## Proteins of human olfactory mucosa from autopsies (1 to 277 of 3334)

Olfactory mucosa from the roof of the nasal cavity, near the cribriform plate, was sampled at rapid autopsy from patients who died with COVID-19 and from control autopsies, and profiled by label-free proteomics. This tissue holds the olfactory sensory neurons and their supporting epithelium over a connective-tissue layer with glands and blood vessels, and it is a known site of SARS-CoV-2 infection.

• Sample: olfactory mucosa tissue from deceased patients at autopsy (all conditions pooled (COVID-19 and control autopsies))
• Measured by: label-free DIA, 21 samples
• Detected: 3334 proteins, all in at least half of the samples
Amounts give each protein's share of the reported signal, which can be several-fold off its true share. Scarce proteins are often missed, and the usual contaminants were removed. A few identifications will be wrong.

Albumin (ALB) [P02768]: 71000 ppm; Collagen alpha-2(I) chain (COL1A2) [P08123]: 33000 ppm; Hemoglobin subunit beta (HBB) [P68871]: 33000 ppm; Immunoglobulin heavy constant alpha 1 (IGHA1) [P01876]: 25000 ppm; Collagen alpha-1(III) chain (COL3A1) [P02461]: 24000 ppm; Hemoglobin subunit delta (HBD/HBB) [P02042]: 24000 ppm; Immunoglobulin heavy constant gamma 1 (IGHG1) [P01857]: 23000 ppm; Collagen alpha-1(I) chain (COL1A1) [P02452]: 20000 ppm; Histone H4 (H4C1) [P62805]: 18000 ppm.
Histone H2A type 2-B (H2AC21) [Q8IUE6]: 15000 ppm; Vimentin (VIM) [P08670]: 15000 ppm; Tropomyosin alpha-3 chain (TPM3/TPM2/TPM1/…) [P06753]: 14000 ppm; Alpha-1-antichymotrypsin (SERPINA3) [P01011]: 14000 ppm; Elongation factor 1-alpha 2 (EEF1A2) [Q05639]: 12000 ppm; Glyceraldehyde-3-phosphate dehydrogenase (GAPDH) [P04406]: 11000 ppm; Hemoglobin subunit alpha (HBA1) [P69905]: 9300 ppm; Histone H3.1 (H3C1/H3-3A/H3-4/…) [P68431]: 9300 ppm; Annexin A2 (ANXA2) [P07355]: 9100 ppm.
Alpha-1-antitrypsin (SERPINA1) [P01009]: 8300 ppm; Histone H1.4 (H1-4) [P10412]: 6800 ppm; Actin, cytoplasmic 1 (ACTB/ACTG1) [P60709]: 6100 ppm; Histone H2B type F-S (H2BC12L) [P57053]: 5700 ppm; Keratin, type I cytoskeletal 19 (KRT19) [P08727]: 5400 ppm; Alpha-1-acid glycoprotein 1 (ORM1) [P02763]: 5100 ppm; Annexin A5 (ANXA5) [P08758]: 5000 ppm; Prelamin-A/C (LMNA) [P02545]: 5000 ppm; Tubulin alpha-4A chain (TUBA4A) [P68366]: 4900 ppm.
Keratin, type II cytoskeletal 8 (KRT8) [P05787]: 4500 ppm; Decorin (DCN) [P07585]: 4500 ppm; Haptoglobin (HP/HPR) [P00738]: 4500 ppm; Keratin, type I cytoskeletal 18 (KRT18) [P05783]: 4100 ppm; Histone H1.0 (H1-0) [P07305]: 4000 ppm; Serotransferrin (TF) [P02787]: 3800 ppm; Immunoglobulin kappa constant (IGKC) [P01834]: 3600 ppm; Pyruvate kinase PKM (PKM) [P14618]: 3600 ppm; Heat shock protein 75 kDa, mitochondrial (TRAP1) [Q12931]: 3500 ppm.
Gelsolin (GSN) [P06396]: 3300 ppm; Tubulin alpha-1A chain (TUBA1A) [Q71U36]: 3100 ppm; ADP/ATP translocase 2 (SLC25A5/SLC25A4/SLC25A6) [P05141]: 3000 ppm; Collagen alpha-1(VI) chain (COL6A1) [P12109]: 2900 ppm; Protein-glutamine gamma-glutamyltransferase 2 (TGM2) [P21980]: 2800 ppm; Fibrinogen beta chain (FGB) [P02675]: 2800 ppm; Immunoglobulin lambda constant 7 (IGLC7) [A0M8Q6]: 2700 ppm; Histone H2B type 1-J (H2BC11/H2BC21/H2BC20P/…) [P06899]: 2700 ppm; ATP synthase F(1) complex subunit beta, mitochondrial (ATP5F1B) [P06576]: 2500 ppm.
Immunoglobulin lambda-like polypeptide 5 (IGLL5) [B9A064]: 2500 ppm; Lactotransferrin (LTF) [P02788]: 2500 ppm; 14-3-3 protein zeta/delta (YWHAZ) [P63104]: 2500 ppm; Fibrinogen alpha chain (FGA) [P02671]: 2400 ppm; Amine oxidase [copper-containing] 3 (AOC3) [Q16853]: 2400 ppm; 14-3-3 protein epsilon (YWHAE) [P62258]: 2400 ppm; Collagen alpha-2(VI) chain (COL6A2) [P12110]: 2300 ppm; Hemopexin (HPX) [P02790]: 2300 ppm; Apolipoprotein A-I (APOA1) [P02647]: 2300 ppm.
Endoplasmin (HSP90B1) [P14625]: 2300 ppm; Transaldolase (TALDO1) [P37837]: 2300 ppm; Probable non-functional immunoglobulin kappa variable 3-7 (IGKV3-7) [A0A075B6H7]: 2300 ppm; Ras-related protein Rap-1b (RAP1B/RAP1A) [P61224]: 2200 ppm; Complement C3 (C3) [P01024]: 2200 ppm; Elongation factor 1-alpha 1 (EEF1A1/EEF1A1P5) [P68104]: 2200 ppm; Alpha-2-macroglobulin (A2M) [P01023]: 2200 ppm; Carbonic anhydrase 1 (CA1) [P00915]: 2100 ppm; Periostin (POSTN) [Q15063]: 2100 ppm.
Profilin-1 (PFN1) [P07737]: 2100 ppm; Myosin-11 (MYH11) [P35749]: 2100 ppm; Serum amyloid P-component (APCS) [P02743]: 2000 ppm; Annexin A1 (ANXA1) [P04083]: 1900 ppm; Lumican (LUM) [P51884]: 1900 ppm; BPI fold-containing family B member 1 (BPIFB1) [Q8TDL5]: 1900 ppm; Myosin-9 (MYH9) [P35579]: 1800 ppm; Anterior gradient protein 2 homolog (AGR2) [O95994]: 1800 ppm; Immunoglobulin kappa variable 3-20 (IGKV3-20) [P01619]: 1800 ppm.
Filamin-A (FLNA) [P21333]: 1800 ppm; Periplakin (PPL) [O60437]: 1800 ppm; Histone H2A type 2-C (H2AC20/H2AC18) [Q16777]: 1800 ppm; Transgelin (TAGLN) [Q01995]: 1800 ppm; Tubulin beta-4A chain (TUBB4A/TUBB/TUBB4B/…) [P04350]: 1800 ppm; Caveolin-1 (CAV1) [Q03135]: 1700 ppm; Vitronectin (VTN) [P04004]: 1700 ppm; Peroxiredoxin-2 (PRDX2) [P32119]: 1700 ppm; Collagen alpha-3(VI) chain (COL6A3) [P12111]: 1700 ppm.
Scavenger receptor cysteine-rich domain-containing protein DMBT1 (DMBT1) [Q9UGM3]: 1700 ppm; Tropomyosin alpha-1 chain (TPM1) [P09493]: 1600 ppm; Protein disulfide-isomerase A3 (PDIA3) [P30101]: 1600 ppm; Guanine nucleotide-binding protein G(I)/G(S)/G(T) subunit beta-1 (GNB1/GNB2/GNB4) [P62873]: 1600 ppm; Transforming growth factor-beta-induced protein ig-h3 (TGFBI) [Q15582]: 1600 ppm; Plasma protease C1 inhibitor (SERPING1) [P05155]: 1500 ppm; Keratin, type II cytoskeletal 7 (KRT7) [P08729]: 1500 ppm; Peptidyl-prolyl cis-trans isomerase B (PPIB) [P23284]: 1500 ppm; Immunoglobulin heavy variable 4-34 (IGHV4-34) [P06331]: 1500 ppm.
Fibrillin-1 (FBN1) [P35555]: 1500 ppm; Myosin light polypeptide 6 (MYL6) [P60660]: 1500 ppm; Liver carboxylesterase 1 (CES1) [P23141]: 1500 ppm; Biglycan (BGN) [P21810]: 1500 ppm; Ubiquitin-ribosomal protein eL40 fusion protein (UBA52) [P62987]: 1500 ppm; Stomatin (STOM) [P27105]: 1400 ppm; Alpha-enolase (ENO1) [P06733]: 1400 ppm; Heat shock protein HSP 90-beta (HSP90AB1) [P08238]: 1400 ppm; Sodium/potassium-transporting ATPase subunit beta-1 (ATP1B1) [P05026]: 1400 ppm.
L-lactate dehydrogenase A chain (LDHA) [P00338]: 1400 ppm; Actin, gamma-enteric smooth muscle (ACTG2) [P63267]: 1400 ppm; Aldehyde dehydrogenase 1A1 (ALDH1A1) [P00352]: 1400 ppm; Immunoglobulin heavy constant mu (IGHM) [P01871]: 1300 ppm; Heat shock cognate 71 kDa protein (HSPA8) [P11142]: 1300 ppm; Alpha-1-acid glycoprotein 2 (ORM2) [P19652]: 1300 ppm; Tropomyosin beta chain (TPM2) [P07951]: 1300 ppm; Calreticulin (CALR) [P27797]: 1300 ppm; Endoplasmic reticulum chaperone BiP (HSPA5) [P11021]: 1300 ppm.
Annexin A6 (ANXA6) [P08133]: 1300 ppm; Heat shock protein HSP 90-alpha (HSP90AA1) [P07900]: 1200 ppm; Mucin-5B (MUC5B) [Q9HC84]: 1200 ppm; Peroxiredoxin-1 (PRDX1) [Q06830]: 1200 ppm; Clusterin (CLU) [P10909]: 1200 ppm; Malate dehydrogenase, cytoplasmic (MDH1) [P40925]: 1200 ppm; Fibrinogen gamma chain (FGG) [P02679]: 1200 ppm; Collagen alpha-1(V) chain (COL5A1) [P20908]: 1200 ppm; All-trans-retinol dehydrogenase [NAD(+)] ADH1B (ADH1B/ADH1C/ADH1A) [P00325]: 1200 ppm.
14-3-3 protein beta/alpha (YWHAB) [P31946]: 1200 ppm; Immunoglobulin heavy constant gamma 3 (IGHG3) [P01860]: 1200 ppm; Rho GDP-dissociation inhibitor 2 (ARHGDIB) [P52566]: 1200 ppm; ATP synthase F(1) complex subunit alpha, mitochondrial (ATP5F1A) [P25705]: 1200 ppm; Peptidyl-prolyl cis-trans isomerase A (PPIA) [P62937]: 1100 ppm; Large ribosomal subunit protein eL22 (RPL22) [P35268]: 1100 ppm; L-lactate dehydrogenase B chain (LDHB) [P07195]: 1100 ppm; Caveolae-associated protein 1 (CAVIN1) [Q6NZI2]: 1100 ppm; Caldesmon (CALD1) [Q05682]: 1100 ppm.
Fructose-bisphosphate aldolase A (ALDOA) [P04075]: 1100 ppm; Triosephosphate isomerase (TPI1) [P60174]: 1100 ppm; Polymeric immunoglobulin receptor (PIGR) [P01833]: 1100 ppm; Galectin-1 (LGALS1) [P09382]: 1100 ppm; ADP-ribosylation factor 3 (ARF3/ARF1) [P61204]: 1100 ppm; Protein S100-A11 (S100A11) [P31949]: 1000 ppm; WD repeat-containing protein 1 (WDR1) [O75083]: 1000 ppm; Phosphatidylethanolamine-binding protein 1 (PEBP1) [P30086]: 1000 ppm; Myosin regulatory light polypeptide 9 (MYL9) [P24844]: 1000 ppm.
Elongation factor 2 (EEF2) [P13639]: 1000 ppm; Moesin (MSN) [P26038]: 1000 ppm; Peroxiredoxin-6 (PRDX6) [P30041]: 990 ppm; Alpha-2-antiplasmin (SERPINF2) [P08697]: 990 ppm; Collagen alpha-2(IV) chain (COL4A2) [P08572]: 980 ppm; Alpha-actinin-1 (ACTN1) [P12814]: 980 ppm; Tropomyosin alpha-4 chain (TPM4) [P67936]: 970 ppm; Lysozyme C (LYZ) [P61626]: 970 ppm; Heat shock 70 kDa protein 1A (HSPA1A/HSPA1B) [P0DMV8]: 970 ppm.
Small ribosomal subunit protein eS8 (RPS8) [P62241]: 970 ppm; Solute carrier family 25 member 3 (SLC25A3) [Q00325]: 970 ppm; Heterogeneous nuclear ribonucleoproteins C1/C2 (HNRNPC) [P07910]: 960 ppm; Alcohol dehydrogenase class-3 (ADH5) [P11766]: 930 ppm; Ceruloplasmin (CP) [P00450]: 920 ppm; Vinculin (VCL) [P18206]: 910 ppm; Heat shock 70 kDa protein 1-like (HSPA1L) [P34931]: 910 ppm; Cofilin-1 (CFL1) [P23528]: 890 ppm; Thrombospondin-1 (THBS1) [P07996]: 890 ppm.
Nucleolin (NCL) [P19338]: 880 ppm; Mimecan (OGN) [P20774]: 870 ppm; Phosphoglycerate kinase 1 (PGK1) [P00558]: 870 ppm; Antithrombin-III (SERPINC1) [P01008]: 870 ppm; Complement component C9 (C9) [P02748]: 860 ppm; Methanethiol oxidase (SELENBP1) [Q13228]: 850 ppm; Immunoglobulin heavy variable 3-74 (IGHV3-74) [A0A0B4J1X5]: 850 ppm; BPI fold-containing family B member 4 (BPIFB4) [P59827]: 820 ppm; Rho GDP-dissociation inhibitor 1 (ARHGDIA) [P52565]: 820 ppm.
Transketolase (TKT) [P29401]: 820 ppm; Small ribosomal subunit protein eS25 (RPS25) [P62851]: 820 ppm; Cysteine and glycine-rich protein 1 (CSRP1) [P21291]: 810 ppm; Sorbitol dehydrogenase (SORD) [Q00796]: 800 ppm; Peroxiredoxin-5, mitochondrial (PRDX5) [P30044]: 790 ppm; Fatty acid-binding protein, liver (FABP1) [P07148]: 790 ppm; Protein disulfide-isomerase (P4HB) [P07237]: 790 ppm; CD9 antigen (CD9) [P21926]: 790 ppm; Ras-related protein Rab-11B (RAB11B) [Q15907]: 780 ppm.
Voltage-gated monoatomic cation channel TMEM109 (TMEM109) [Q9BVC6]: 780 ppm; Actin-related protein 2/3 complex subunit 4 (ARPC4) [P59998]: 780 ppm; Asporin (ASPN) [Q9BXN1]: 780 ppm; Sodium/potassium-transporting ATPase subunit alpha-1 (ATP1A1) [P05023]: 780 ppm; Collagen alpha-1(XIV) chain (COL14A1) [Q05707]: 770 ppm; Elongation factor 1-gamma (EEF1G) [P26641]: 760 ppm; Basement membrane-specific heparan sulfate proteoglycan core protein (HSPG2) [P98160]: 740 ppm; Large ribosomal subunit protein eL8 (RPL7A) [P62424]: 740 ppm; Heat shock protein beta-1 (HSPB1) [P04792]: 740 ppm.
14-3-3 protein gamma (YWHAG) [P61981]: 740 ppm; Core histone macro-H2A.1 (MACROH2A1) [O75367]: 730 ppm; Heterogeneous nuclear ribonucleoproteins A2/B1 (HNRNPA2B1) [P22626]: 730 ppm; High mobility group protein B1 (HMGB1) [P09429]: 730 ppm; Rho-related GTP-binding protein RhoC (RHOC/RHOA) [P08134]: 730 ppm; Small ribosomal subunit protein RACK1 (RACK1) [P63244]: 720 ppm; Laminin subunit gamma-1 (LAMC1) [P11047]: 710 ppm; Heterogeneous nuclear ribonucleoprotein U (HNRNPU) [Q00839]: 710 ppm; Large ribosomal subunit protein eL33 (RPL35A) [P18077]: 700 ppm.
Sarcoplasmic/endoplasmic reticulum calcium ATPase 2 (ATP2A2) [P16615]: 700 ppm; B-cell receptor-associated protein 31 (BCAP31) [P51572]: 700 ppm; Large ribosomal subunit protein uL30 (RPL7) [P18124]: 700 ppm; Small ribosomal subunit protein uS4 (RPS9) [P46781]: 700 ppm; Protein AMBP (AMBP) [P02760]: 690 ppm; Ras-related C3 botulinum toxin substrate 1 (RAC1) [P63000]: 690 ppm; Ig-like domain-containing protein (ENSG00000282150) [A0A0J9YY99]: 690 ppm; Vitamin D-binding protein (GC) [P02774]: 680 ppm; EH domain-containing protein 2 (EHD2) [Q9NZN4]: 680 ppm.
60 kDa heat shock protein, mitochondrial (HSPD1) [P10809]: 660 ppm; Superoxide dismutase [Cu-Zn] (SOD1) [P00441]: 660 ppm; Putative inactive carboxylesterase 4 (CES1P1) [Q9UKY3]: 650 ppm; Apolipoprotein E (APOE) [P02649]: 650 ppm; Fibronectin (FN1) [P02751]: 650 ppm; Tubulin alpha chain-like 3 (TUBAL3/TUBA4A) [A6NHL2]: 650 ppm; Small ribosomal subunit protein uS3 (RPS3) [P23396]: 640 ppm; Nucleophosmin (NPM1) [P06748]: 640 ppm; CD59 glycoprotein (CD59) [P13987]: 640 ppm.
Small ribosomal subunit protein eS1 (RPS3A) [P61247]: 630 ppm; Epoxide hydrolase 1 (EPHX1) [P07099]: 630 ppm; GTP-binding nuclear protein Ran (RAN) [P62826]: 630 ppm; Protein S100-A4 (S100A4) [P26447]: 630 ppm; Glucose-6-phosphate isomerase (GPI) [P06744]: 620 ppm; Collagen alpha-1(IV) chain (COL4A1) [P02462]: 610 ppm; Small ribosomal subunit protein uS13 (RPS18) [P62269]: 610 ppm; Ras-related protein Rab-5A (RAB5A/RAB5C/RAB5B) [P20339]: 610 ppm; Pancreatic adenocarcinoma up-regulated factor (ZG16B) [Q96DA0]: 610 ppm.
Immunoglobulin J chain (JCHAIN) [P01591]: 610 ppm; Thioredoxin (TXN) [P10599]: 610 ppm; Dermatopontin (DPT) [Q07507]: 600 ppm; Elongation factor Tu, mitochondrial (TUFM) [P49411]: 600 ppm; Immunoglobulin kappa variable 2D-29 (IGKV2D-29/IGKV2-29) [A0A075B6S2]: 600 ppm; Complement factor B (CFB) [P00751]: 600 ppm; 6-phosphogluconate dehydrogenase, decarboxylating (PGD) [P52209]: 590 ppm; Phosphoglycerate mutase 2 (PGAM2/PGAM1) [P15259]: 590 ppm; Coagulation factor XIII A chain (F13A1) [P00488]: 590 ppm.
Dolichyl-diphosphooligosaccharide--protein glycosyltransferase subunit 1 (RPN1) [P04843]: 590 ppm; Plectin (PLEC) [Q15149]: 590 ppm; Sarcoplasmic/endoplasmic reticulum calcium ATPase 1 (ATP2A1/ATP2A2) [O14983]: 590 ppm; Kininogen-1 (KNG1) [P01042]: 580 ppm; Cathepsin D (CTSD) [P07339]: 580 ppm; Large ribosomal subunit protein uL1 (RPL10A) [P62906]: 580 ppm; Malate dehydrogenase, mitochondrial (MDH2) [P40926]: 560 ppm; High mobility group protein B2 (HMGB2) [P26583]: 560 ppm; Complement C4-A (C4A/C4B) [P0C0L4]: 560 ppm.
Tubulin beta chain (TUBB) [P07437]: 560 ppm; Large ribosomal subunit protein eL6 (RPL6) [Q02878]: 560 ppm; Neuroblast differentiation-associated protein AHNAK (AHNAK) [Q09666]: 550 ppm; Small ribosomal subunit protein eS4, Y isoform 1 (RPS4Y1/RPS4X) [P22090]: 550 ppm; Transitional endoplasmic reticulum ATPase (VCP) [P55072]: 550 ppm; Calnexin (CANX) [P27824]: 550 ppm; Four and a half LIM domains protein 1 (FHL1) [Q13642]: 540 ppm; Immunoglobulin kappa variable 3D-11 (IGKV3D-11/IGKV3-11) [A0A0A0MRZ8]: 540 ppm; Large ribosomal subunit protein uL24 (RPL26) [P61254]: 540 ppm.
Nuclear ubiquitous casein and cyclin-dependent kinase substrate 1 (NUCKS1) [Q9H1E3]: 540 ppm; Small ribosomal subunit protein uS12 (RPS23) [P62266]: 540 ppm; Tenascin (TNC) [P24821]: 540 ppm; Large ribosomal subunit protein uL2 (RPL8) [P62917]: 530 ppm; Glutathione S-transferase P (GSTP1) [P09211]: 530 ppm; Aldehyde dehydrogenase, dimeric NADP-preferring (ALDH3A1) [P30838]: 530 ppm; Clathrin heavy chain 1 (CLTC) [Q00610]: 530 ppm; Vitamin K-dependent protein S (PROS1) [P07225]: 530 ppm; Heterogeneous nuclear ribonucleoprotein D0 (HNRNPD) [Q14103]: 520 ppm.
Leukocyte elastase inhibitor (SERPINB1) [P30740]: 510 ppm; Synaptic vesicle membrane protein VAT-1 homolog (VAT1) [Q99536]: 510 ppm; Small ribosomal subunit protein eS26 (RPS26) [P62854]: 510 ppm; Heterochromatin protein 1-binding protein 3 (HP1BP3) [Q5SSJ5]: 510 ppm; Dihydropyrimidinase-related protein 2 (DPYSL2) [Q16555]: 510 ppm; Ras-related protein Rap-1b-like protein (RAP1BL/RAP1B/RAP1A) [A6NIZ1]: 500 ppm; Fatty acid-binding protein, adipocyte (FABP4) [P15090]: 500 ppm; Coronin-1A (CORO1A) [P31146]: 500 ppm; Apolipoprotein D (APOD) [P05090]: 500 ppm.
Small ribosomal subunit protein eS7 (RPS7) [P62081]: 500 ppm; Histone H1.5 (H1-5) [P16401]: 500 ppm; Lysosome-associated membrane glycoprotein 1 (LAMP1) [P11279]: 490 ppm; Transgelin-2 (TAGLN2) [P37802]: 490 ppm; NADH-cytochrome b5 reductase 3 (CYB5R3) [P00387]: 490 ppm; Flavin reductase (NADPH) (BLVRB) [P30043]: 490 ppm; Olfactomedin-like protein 1 (OLFML1) [Q6UWY5]: 490 ppm; Reticulon-3 (RTN3) [O95197]: 480 ppm; Rab GDP dissociation inhibitor beta (GDI2) [P50395]: 480 ppm.
Coactosin-like protein (COTL1) [Q14019]: 480 ppm; Synaptophysin-like protein 1 (SYPL1) [Q16563]: 480 ppm; Large ribosomal subunit protein uL4 (RPL4) [P36578]: 470 ppm; Large ribosomal subunit protein eL28 (RPL28) [P46779]: 470 ppm; Tubulointerstitial nephritis antigen-like (TINAGL1) [Q9GZM7]: 470 ppm; Heterogeneous nuclear ribonucleoprotein A3 (HNRNPA3) [P51991]: 470 ppm; Integrin beta-1 (ITGB1) [P05556]: 460 ppm.

Plasma proteins (albumin, hemoglobin, alpha-1-antitrypsin, alpha-1-antichymotrypsin, haptoglobin, fibrinogen, transferrin) are very prominent, reflecting blood in this richly vascular, unperfused tissue. Collagens I, III and VI and decorin come from the underlying connective tissue, and the simple-epithelial keratins 8, 18 and 19 from the epithelium. Secretory IgA heavy chain and lactotransferrin are typical products of mucosal glands and plasma cells.